# Extl2 (Exostosin-like 2) in Mus musculus

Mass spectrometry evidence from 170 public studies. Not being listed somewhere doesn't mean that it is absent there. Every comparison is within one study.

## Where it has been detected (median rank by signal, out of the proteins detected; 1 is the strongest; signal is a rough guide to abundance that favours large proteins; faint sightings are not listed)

* cerebrospinal fluid: rank 220 of 1500 (6 studies, 180 to 300)
* ovary: rank 550 of 7900 (1 study)
* astrocytes: rank 660 of 6200 (1 study)
* frontal cortex: rank 580 of 4200 (1 study)
* spinal cord macrophages: rank 1100 of 8400 (1 study)
* blood plasma: rank 420 of 960 (6 studies, 290 to 580)
* ascites: rank 560 of 1500 (2 studies, 520 to 600)
* blood serum: rank 460 of 950 (2 studies, 410 to 500)
* forebrain excitatory neurons: rank 1100 of 4700 (1 study)
* dorsal root ganglion: rank 1700 of 7900 (3 studies, 540 to 1800)
* cortical cultures (Mus musculus with Human alphaherpesvirus 1): rank 1400 of 4100 (1 study)
* quadriceps muscle: rank 1400 of 4000 (1 study)
* adipose tissue: rank 1800 of 6500 (1 study)
* cortex: rank 2000 of 6700 (1 study)
* cortical cultures: rank 1800 of 4200 (1 study)
* retina: rank 2300 of 6100 (5 studies, 600 to 2700)
* pancreatic islets: rank 2500 of 7200 (4 studies, 1700 to 3500)
* cerebellum: rank 2400 of 6000 (6 studies, 2000 to 3500)
* podocytes: rank 2700 of 7400 (1 study)
* primary neurons: rank 3100 of 9200 (1 study)
* prefrontal cortex: rank 2600 of 6200 (1 study)
* NIH-3T3 cells: rank 2700 of 6800 (1 study)
* C2C12 cells: rank 2800 of 7200 (1 study)
* mixed forebrain culture: rank 1900 of 3300 (1 study)
* brainstem: rank 2400 of 5000 (2 studies, 1700 to 3000)
* spinal cord stem cell cultures: rank 2900 of 7700 (1 study)
* spinal cord: rank 2500 of 5300 (2 studies, 1700 to 3300)
* neural retina: rank 2800 of 6200 (2 studies, 2100 to 3500)
* cortico-hippocampal neurons: rank 2200 of 3800 (1 study)
* hippocampus: rank 2700 of 5700 (16 studies, middle half 2400 to 3500)
* RAW264.7 cells: rank 1900 of 2800 (1 study)
* hippocampal neurons: rank 3200 of 7300 (2 studies, 2600 to 3700)
* forebrain: rank 3300 of 7600 (1 study)
* brain endothelial cells: rank 2800 of 5500 (3 studies, 2600 to 3200)
* microglia: rank 3200 of 7000 (5 studies, 1300 to 4200)
* colon: rank 3700 of 8700 (2 studies, 850 to 6600)
* fibroblasts: rank 3600 of 7900 (1 study)
* dentate gyrus granule cell layer: rank 2500 of 3700 (1 study)
* hippocampal CA pyramidal cell layer: rank 2500 of 3800 (1 study)
* brain: rank 3400 of 6900 (16 studies, middle half 2800 to 4300)
* nucleus pulposus: rank 2700 of 4300 (1 study)
* subcutaneous adipose tissue: rank 3900 of 8700 (1 study)
* cortical neurons: rank 3400 of 6500 (4 studies, 2200 to 5900)
* visceral adipose tissue: rank 4000 of 8700 (1 study)
* bone marrow inflammatory monocytes: rank 3500 of 6700 (1 study)
* hypothalamus: rank 3600 of 6700 (4 studies, 2500 to 4000)
* striatum: rank 3300 of 5700 (5 studies, 2000 to 4000)
* cerebral cortex: rank 3600 of 6700 (6 studies, 2200 to 4100)
* MIN6 cells: rank 3400 of 5600 (2 studies, 1900 to 4800)
* somites: rank 3900 of 7500 (1 study)
* calvarial osteoblasts: rank 3100 of 4800 (1 study)
* cultured microglia: rank 3800 of 7000 (1 study)
* spinal cord neural stem cells: rank 3400 of 5400 (1 study)
* immortalized macrophages: rank 3300 of 4900 (1 study)
* cardiomyocytes: rank 3500 of 5800 (2 studies, 3300 to 3800)
* pericytes: rank 3300 of 5000 (1 study)
* cortical astrocytes: rank 3800 of 6500 (1 study)
* midbrain: rank 3300 of 5100 (1 study)
* subcutaneous white adipose tissue: rank 3600 of 5900 (2 studies, 3600 to 3700)
* cancer-associated fibroblasts: rank 3600 of 5500 (1 study)
* anterior presomitic mesoderm: rank 4200 of 7500 (1 study)
* immortalized bone marrow-derived macrophages: rank 3800 of 6300 (1 study)
* hepatoma cells: rank 4600 of 8600 (1 study)
* neuroblastoma tumor: rank 4500 of 8200 (2 studies, 3700 to 5300)
* embryonic fibroblasts: rank 4100 of 6900 (8 studies, middle half 3000 to 4500)
* gonadal adipose tissue: rank 4000 of 6400 (1 study)
* BV-2 cells: rank 4600 of 8100 (1 study)
* posterior presomitic mesoderm: rank 4400 of 7400 (1 study)
* small cell lung cancer cells: rank 3900 of 5700 (1 study)
* kidney glomerulus: rank 5000 of 8800 (1 study)
* splenic red pulp macrophages: rank 4300 of 6400 (1 study)
* pancreatic cancer cells: rank 4500 of 7100 (1 study)
* J774A.1 cells: rank 4100 of 5900 (1 study)
* kidney: rank 4900 of 8200 (3 studies, 3900 to 6400)
* Neuro-2a cells: rank 4600 of 7200 (2 studies, 4100 to 5200)
* CD8+ T cells: rank 4800 of 7700 (2 studies, 4300 to 5300)
* B16-F10 cells: rank 4800 of 7400 (1 study)
* liver: rank 5100 of 8600 (6 studies, 1900 to 6700)
* colon epithelial cells: rank 5000 of 7700 (1 study)
* brown adipose tissue: rank 5100 of 7900 (1 study)
* IMG microglial cells: rank 5100 of 7800 (2 studies, 4500 to 5600)
* Hepa 1-6 cells: rank 5000 of 7800 (1 study)
* glomeruli: rank 5800 of 9700 (1 study)
* thoracic aorta: rank 5400 of 7900 (1 study)
* gonadal white adipocytes: rank 5300 of 7600 (1 study)
* lung: rank 5900 of 8800 (2 studies, 5600 to 6200)

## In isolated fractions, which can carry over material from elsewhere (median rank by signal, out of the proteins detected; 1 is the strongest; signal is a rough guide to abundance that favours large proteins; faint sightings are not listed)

* 8661 pancreatic cancer cells, culture medium: rank 280 of 2600 (1 study)
* reprogrammed hepatocytes, culture medium: rank 460 of 1700 (1 study)
* brain endothelial cells, culture medium: rank 530 of 2000 (1 study)
* cerebral cortex, synaptosomes: rank 1200 of 8100 (1 study)
* hippocampus, synaptosomes: rank 1300 of 8100 (1 study)
* C2C12 cells, nucleus: rank 1100 of 5800 (1 study)
* striatum, synaptosomes: rank 1500 of 7800 (1 study)
* cerebral cortex, cytosol: rank 2400 of 8200 (1 study)

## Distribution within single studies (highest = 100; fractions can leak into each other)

* brain 100, kidney 43, liver 39
* brain 100, subcutaneous white adipose tissue 55, gonadal adipose tissue 47, bone marrow 40, down to stomach 21
* dorsal spinal cord 100, dorsal root ganglion 36
* fractions of neural stem cells: nucleus 100, whole 77, cytosol 31
* fractions of 4T1 cells: motile vesicles 100, 2800 g pellet 23, small extracellular vesicles 8, blebbisomes 8, down to large extracellular vesicles 6

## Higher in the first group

* splenic follicular B cells from mice, sorted and activated in culture with anti-IgM and IL-4 for 24 h | Myc knockout vs control | 2x (n=3)
* blood serum of adult male C57BL/6JCrl mice | adenine-induced chronic kidney disease vs control diet, both vehicle-treated | 1.9x (n=5)
* membrane fraction of bone marrow cells from INR leukemic mice co-cultured with bone marrow endothelial cells | Compound 27 Elovl1 inhibitor (7 days) vs vehicle | 1.5x (n=3)
* CD8 T cells sorted from lymph nodes of P14 TCR-transgenic mice after in vitro peptide stimulation | PD184352 (2 uM) vs no inhibitor, both GP33-stimulated for 24 h | 1.9x (n=3)
* mouse embryonic fibroblasts and early iPSC colonies during reprogramming with Yamanaka factors | CYLD-deficient vs wild-type, day 3 of reprogramming | 2x (n=3)
* conditioned Opti-MEM medium (secretome) of doxycycline-induced Cas9 mouse embryonic fibroblasts | Dmxl1 and Dmxl2 double knockout vs control sgRNA | 3.3x (n=5)
* mouse embryonic stem cell-derived gastruloids | 96 h vs 0 h | quantified only in 96 h (n=3)
* mouse embryonic stem cell-derived gastruloids | 120 h vs 0 h | quantified only in 120 h (n=3)
* livers of adult female mice after 24 h fasting | hepatocyte Tsc1 knockout with RagA GTP vs wild type | 1.3x (n=4)
* mouse embryonic fibroblast (MEF) cells | osmotic stress (sucrose 450 mosm/L, 24 h) vs control medium, both mock transfected | 2.9x (n=5)

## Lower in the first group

* secreted proteins in concentrated culture supernatant of mouse 9091 pancreatic cancer cells | trametinib plus nintedanib (3 days) vs untreated | 2.1x (n=3)
* secreted proteins in concentrated culture supernatant of mouse 9091 pancreatic cancer cells | trametinib plus nintedanib (7 days) vs untreated | 1.6x (n=3)
* blood plasma of C57BL/6 (Black) mice | 12 days after Trypanosoma brucei brucei infection vs before infection, in control Black mice | 2.3x (n=3)
* blood plasma of haptoglobin-knockout mice | 12 days after Trypanosoma brucei brucei infection vs before infection, in haptoglobin-knockout mice | 2.3x (n=3)
* SILAC heavy-labelled mouse MIN6 insulinoma cells | lean-mouse adipocyte EVs (ultracentrifugation) vs vehicle | 1.7x (n=4)
* serum-free conditioned medium of mouse RAW264.7 macrophage cells | DMXAA (4 h) vs DMSO | 1.6x (n=3)

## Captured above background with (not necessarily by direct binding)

* lysosome immunoprecipitates from liver of adult mice | LysoTag (L+) lysosome IP vs control (L-) IP | 60x (n=3)

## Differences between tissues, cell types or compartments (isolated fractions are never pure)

* extracellular vesicles from mouse 4T1 breast cancer cells | MoVes vs small EVs | 13x higher (n=3)
* extracellular vesicles from mouse 4T1 breast cancer cells | MoVes vs large EVs | 15x higher (n=3)
* Mus musculus | dorsal spinal cord vs dorsal root ganglia | 2.8x higher (n=6)
* Mus musculus | kidney vs brain | 2.4x lower (n=2)
* Mus musculus nuclear extract | kidney vs liver, ZT7 | 2x higher (n=3)
* Mus musculus | liver vs brain | 2.6x lower (n=2)
* mouse neural stem cells | nucleus vs cytosol | 3x higher (n=4)